**Protein content of formalin-fixed paraffin-embedded rat lung extracted with the Heat n' Beat method (rows 1–508 of 5088)**

Whole rat lung was formalin-fixed, paraffin-embedded, deparaffinised and extracted with the Heat n' Beat protocol. Its proteins were then measured by label-free data-independent acquisition mass spectrometry. The samples come from a study that compares sample preparation methods for archival fixed tissue.

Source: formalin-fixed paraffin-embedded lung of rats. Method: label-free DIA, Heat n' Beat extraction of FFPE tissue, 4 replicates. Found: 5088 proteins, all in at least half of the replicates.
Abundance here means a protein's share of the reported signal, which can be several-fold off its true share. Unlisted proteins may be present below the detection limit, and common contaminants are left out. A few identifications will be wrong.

Hbb-b1: 17%; Hba-a1: 11%; H2bc1: 3.2%; H2az1: 2.8%; Actb: 2.7%; Hist2h3c2: 2.6%; Hbb: 1.9%; H4c2: 1.8%; H1f2: 1.2%; H2bu1: 0.71%; Ubbl1: 0.59%; Ahnak: 0.59%; Eef1a1: 0.5%; Alb: 0.44%; H2bc18: 0.39%; Tpm3: 0.38%; Tuba4a: 0.38%; Ager: 0.36%; Myl6: 0.34%; Ubcl1: 0.32%; H2ac18: 0.32%; Tubb5: 0.31%; Col1a1: 0.26%; Tuba1c: 0.25%; Scgb1a1: 0.24%; Tf: 0.23%; Tmsb4x: 0.23%; Prdx6: 0.23%; Myh9: 0.22%; S100a6: 0.21%.
Col5a2: 0.21%; Ywhaz: 0.21%; Ppia: 0.21%; H1-1: 0.2%; Mug1: 0.19%; ENSRNOG00000068856: 0.19%; Sod1: 0.19%; Msn: 0.19%; Tubb4b: 0.19%; Ttr: 0.17%; Atp5f1a: 0.17%; Col1a2: 0.16%; Vim: 0.16%; Cavin1: 0.15%; Hsc70-ps1: 0.15%; Anxa5: 0.15%; Tuba3a: 0.15%; Hsp90aa1: 0.15%; Sftpa1: 0.15%; Atp5f1b: 0.15%; Hspa5: 0.15%; H1-5: 0.15%; Csrp1: 0.15%; Hsp90ab1: 0.14%; Tpm4: 0.14%; Dpysl2: 0.14%; Tagln2: 0.14%; Prdx1: 0.14%; Prdx2: 0.14%; Flna: 0.14%.
Col6a1: 0.13%; Hnrnpa2b1: 0.13%; Ca2: 0.13%; Ywhag: 0.12%; Serpina1: 0.12%; Actn1: 0.12%; Selenbp1: 0.12%; Pfn1: 0.12%; C3: 0.12%; Anxa3: 0.11%; Tgm2: 0.11%; Dstn: 0.11%; Vcl: 0.11%; Ezr: 0.11%; Ca1: 0.11%; Col6a3: 0.1%; Pkm: 0.1%; Ldhb: 0.1%; Fbln5: 0.099%; Krt8: 0.092%; Ywhaq: 0.091%; Postn: 0.091%; Txn: 0.091%; Calr: 0.09%; Col6a2: 0.089%; Apoe: 0.089%; Ldha: 0.088%; A1m: 0.087%; Gstm2: 0.085%; Pdia3: 0.084%.
Cavin2: 0.083%; Gnai2: 0.082%; Cfl1: 0.081%; Ces1dl1: 0.081%; Aldoart2: 0.081%; Anxa6: 0.08%; Rps28: 0.08%; Hnrnpk: 0.079%; Ces1d: 0.078%; Fhl1: 0.078%; Park7: 0.078%; Gsta2: 0.077%; Myh10: 0.076%; Lmnb2: 0.075%; Hpx: 0.075%; Hspb1: 0.074%; Lmna: 0.074%; LOC100911361: 0.074%; Anxa2: 0.074%; Gapdhs: 0.073%; Dpep1: 0.073%; Gstp1: 0.072%; Ckb: 0.072%; Cltc: 0.072%; Sptbn1: 0.072%; Rps3: 0.071%; Hba-a3: 0.071%; Gsta3: 0.071%; Aldh1a1: 0.07%; Fgb: 0.07%.
Tnnc2: 0.07%; Lyz1: 0.069%; LOC134480898: 0.069%; Actn4: 0.068%; Mdh1: 0.068%; Gda: 0.067%; A1i3: 0.067%; Myl9: 0.067%; Ehd2: 0.066%; Fkbp1a: 0.066%; Myh7: 0.066%; Arhgdia: 0.066%; Hspg2: 0.065%; Hint1: 0.065%; Oscp1: 0.065%; Pnp: 0.063%; Rab1A: 0.062%; Anxa1: 0.062%; Hsp90b1: 0.061%; Eef2: 0.06%; Rps27a-ps28: 0.06%; Slc4a1: 0.06%; Itgb1: 0.06%; Apoa1: 0.06%; Vat1: 0.059%; Serpina3l: 0.058%; Ldhc: 0.058%; Rap1b: 0.058%; B2m: 0.058%; Tln1: 0.058%.
Pgk1: 0.057%; Ywhae: 0.057%; Myl12a: 0.057%; RT1-A2: 0.057%; Hnrnpu: 0.057%; Sec14l3: 0.057%; Gsn: 0.057%; Clic5: 0.056%; Rpl23a: 0.056%; Myh4: 0.056%; Prdx6: 0.056%; Tpm1: 0.056%; Tmpo: 0.055%; Lamb2: 0.055%; Gnb1: 0.054%; Actg1: 0.054%; Acad10: 0.054%; Bgn: 0.053%; Hspa8-ps23: 0.053%; Sptan1: 0.053%; Fn1: 0.053%; Fgg: 0.053%; ENSRNOG00000069655: 0.052%; Gdi2: 0.052%; Rpl26: 0.051%; Ptms: 0.051%; Fga: 0.051%; Rps4x: 0.051%; Eno1: 0.051%; Tppp3: 0.05%.
Capza2: 0.05%; H1-0: 0.05%; Rps9: 0.049%; Mdh2: 0.049%; Rpl6: 0.049%; Bcam: 0.047%; Sri: 0.047%; Rpl7a: 0.046%; Atp2a2: 0.046%; Gapdh-ps17: 0.046%; Mug6: 0.046%; Akr1c15: 0.045%; S100a4: 0.045%; Nme2: 0.045%; Crip2: 0.044%; Pgam1: 0.044%; Tkt: 0.044%; Serpina3k: 0.044%; Cav1: 0.044%; Blvrb: 0.044%; Hspd1: 0.043%; Cat: 0.043%; Lama5: 0.043%; Lamc1: 0.043%; Lum: 0.043%; Sfpq: 0.043%; Rpl4: 0.042%; Rpl22: 0.042%; Rplp2: 0.042%; Hnrnpd: 0.042%.
Coro1a: 0.042%; Hspa1a: 0.042%; Lgals1: 0.041%; Ehd4: 0.041%; Rpl7: 0.041%; S100a11: 0.041%; Eif4a1: 0.041%; Nid1: 0.04%; Col4a2: 0.04%; Lcp1: 0.04%; Actg2: 0.04%; Hp: 0.04%; Tagln: 0.04%; Rab11b: 0.038%; Ywhab: 0.038%; AABR07025010.1: 0.038%; Wdr1: 0.038%; Rps8: 0.038%; Rpl15: 0.038%; Aprt: 0.038%; Srsf3: 0.037%; Icam1: 0.037%; ENSRNOG00000068792: 0.037%; Anxa4: 0.037%; Myh11: 0.036%; Ran: 0.036%; Hnrnpab: 0.036%; Pcbp1: 0.035%; Myh14: 0.035%; Vcp: 0.035%.
Rpl13: 0.035%; Rpl8: 0.035%; Lamc3: 0.035%; Rpsa: 0.035%; Rpl27a: 0.035%; Srsf2: 0.035%; Myo1c: 0.035%; Lgals5: 0.035%; Tpi1: 0.035%; Zyx: 0.034%; Rps20: 0.034%; Prx: 0.034%; Iqgap1: 0.034%; Ube2v1: 0.034%; Akr1b1: 0.034%; Mt-co2: 0.034%; Ube2n: 0.034%; Rpl18: 0.034%; Hnrnpf: 0.034%; RT1-Aw2: 0.034%; Hnrnpc: 0.034%; Aldoa: 0.034%; Rpl19: 0.034%; P4hb: 0.034%; Hnrnpa1: 0.033%; Rps3a: 0.033%; Rpl12: 0.033%; Krt19: 0.033%; Rps5: 0.033%; Pdia6: 0.033%.
Cp: 0.032%; Cct8: 0.032%; Des: 0.032%; Arpc4: 0.032%; Rhoa: 0.032%; Gda: 0.032%; Canx: 0.032%; Crp: 0.032%; Rpl3: 0.031%; Hnrnpm: 0.031%; Rps26: 0.031%; Tpm2: 0.031%; Cap1: 0.031%; Tubb2a: 0.031%; Rps2: 0.031%; Rpl13a: 0.031%; Arpc3: 0.031%; Emilin1: 0.03%; Rpl14: 0.03%; Krt7: 0.03%; Ppib: 0.03%; Rps18: 0.03%; Nherf2: 0.03%; Hspe1: 0.03%; Ogn: 0.03%; Arf1: 0.03%; Rac1: 0.03%; Rpl9: 0.03%; Ces1c: 0.03%; Mylk: 0.03%.
Fasn: 0.03%; Lmnb1: 0.03%; Rps15a: 0.03%; Pebp1: 0.03%; Pls3: 0.03%; Col6a5: 0.029%; Rpl5: 0.029%; Akap2: 0.029%; Spta1: 0.029%; Tns1: 0.029%; Vdac3: 0.029%; Rps6: 0.029%; Gpx1: 0.029%; Npnt: 0.029%; Macroh2a1: 0.029%; Calm1: 0.028%; Plec: 0.028%; Anp32a: 0.028%; Hmgb1: 0.028%; Cdc42: 0.028%; Rpl31: 0.028%; Eno3: 0.028%; Clic4: 0.028%; Rack1: 0.028%; Lasp1: 0.028%; Ahcy: 0.028%; Septin7: 0.027%; Taldo1: 0.027%; Ces1f: 0.027%; Atp1a1: 0.027%.
Ahsg: 0.027%; Gsta4: 0.027%; Acaa2: 0.027%; Rpl35: 0.027%; Myl4: 0.027%; Gpx3: 0.027%; Ddx39b: 0.027%; Gstm6: 0.027%; Mal2: 0.026%; Fabp5: 0.026%; Myh9: 0.026%; Ppp2r1a: 0.026%; Map4: 0.026%; Gc: 0.026%; Ddx5: 0.026%; Rps16: 0.026%; Rps11: 0.026%; Histone H2A type 4 (Q00728): 0.025%; Clta: 0.025%; Rpl36l3: 0.025%; Pycr3: 0.025%; Lyn: 0.025%; Rpl34: 0.025%; Rpl4-ps1: 0.025%; Tubb3: 0.025%; Ube2v2: 0.025%; Mif: 0.025%; Atp5f1d: 0.025%; Ctnna1: 0.025%; Ank1: 0.025%.
Ig kappa chain C region, A allele (P01836): 0.024%; Uba1: 0.024%; Psme1: 0.024%; LOC120097492: 0.024%; Prdx5: 0.024%; Rpl23: 0.024%; Epb41l2: 0.024%; Rab14: 0.024%; Eef1g: 0.024%; Hp1bp3: 0.024%; Fkbp2: 0.024%; Hnrnph2: 0.023%; Xpnpep2: 0.023%; Rps13: 0.023%; Hspa12b: 0.023%; Glud1: 0.023%; Dpp4: 0.023%; Serpinh1: 0.023%; Akr1a1: 0.023%; Srsf5: 0.023%; Vdac2: 0.023%; Marcks: 0.023%; Igh-1a: 0.023%; Apoa4: 0.023%; Nptn: 0.023%; Fus: 0.023%; Actr2: 0.023%; Kctd12: 0.023%; RT1 class I histocompatibility antigen, AA alpha chain (P16391): 0.023%; Hpd: 0.023%.
Sec31a: 0.023%; Got2: 0.023%; Capns1: 0.023%; Mfap4: 0.022%; Aldh9a1: 0.022%; Pgm2: 0.022%; Cox5a: 0.022%; Ilk: 0.022%; Pon3: 0.022%; Capzb: 0.022%; Pgrmc1: 0.022%; Rpl10: 0.022%; Hadh: 0.022%; ENSRNOG00000067865: 0.022%; Hnrnpl: 0.021%; Ywhah: 0.021%; Cyb5a: 0.021%; LOC100364427: 0.021%; Psma3: 0.021%; Rps19: 0.021%; Rpl27: 0.021%; Rpl18a: 0.021%; Dlst: 0.021%; Lta4h: 0.021%; Dnpep: 0.021%; Pcbp3: 0.021%; Rpl24: 0.021%; Kpnb1: 0.021%; Bpgm: 0.02%; Pcbp2: 0.02%.
Anp32b: 0.02%; Rps7: 0.02%; Rab5c: 0.02%; Rps21: 0.02%; Rplp1: 0.02%; Gnb2: 0.02%; Psmb1: 0.02%; Fam221b: 0.02%; Idh2: 0.02%; Itih3: 0.02%; Lamb1: 0.02%; Srsf7: 0.02%; Cndp2: 0.02%; Arpc5: 0.02%; Ogdh: 0.02%; Cct3: 0.02%; Acp1: 0.02%; Rpl11: 0.02%; Rnh1: 0.02%; Rab7a: 0.02%; Thbd: 0.02%; Aco2: 0.02%; Rplp0: 0.02%; Rpl32: 0.02%; Arhgap1: 0.02%; Limch1: 0.019%; Cpq: 0.019%; Tpm2: 0.019%; Cotl1: 0.019%; Actr3: 0.019%.
Rpl17: 0.019%; Rsu1: 0.019%; Psma1: 0.019%; Clic1: 0.019%; Psme2: 0.019%; Atp5po: 0.019%; Ddt: 0.019%; Cnn1: 0.019%; Mcam: 0.019%; Cct5: 0.019%; Col4a3: 0.019%; Rab1b: 0.019%; Dync1h1: 0.019%; Ddost: 0.019%; Set: 0.019%; Fetub: 0.019%; Eif3a: 0.019%; Etfa: 0.019%; Ptbp1: 0.019%; Ehd1: 0.019%; Tmsb10: 0.018%; Xdh: 0.018%; Vtn: 0.018%; Rbmxrtl: 0.018%; Dlat: 0.018%; Itga1: 0.018%; Rpl35al6: 0.018%; Prelp: 0.018%; Sh3bgrl: 0.018%; Idh1: 0.018%.
Cnn3: 0.018%; Cct2: 0.018%; Pklr: 0.018%; Ostf1: 0.018%; Sh3bgrl3: 0.018%; Cstb: 0.018%; Ppp1cb: 0.018%; Gstm1: 0.018%; Rpl38: 0.018%; Macf1: 0.018%; Nid2: 0.017%; Cct4: 0.017%; Sptb: 0.017%; Itga3: 0.017%; Capn2: 0.017%; Aldob: 0.017%; Macroh2a2: 0.017%; Ctsd: 0.017%; Naca: 0.017%; Mapk3: 0.017%; Gdi1: 0.017%; Ripor2: 0.017%; Erp29: 0.017%; Lman1: 0.017%; Rps27l: 0.017%; Snrpd3: 0.017%; Cyp2b1: 0.017%; Cox5b: 0.017%.

Haemoglobin chains dominate the list, which reflects the large volume of blood held in lung tissue. Lung-specific proteins such as Ager, a marker of type I alveolar cells, and uteroglobin (Scgb1a1), made by club cells, sit among histones, cytoskeletal proteins, collagens and albumin.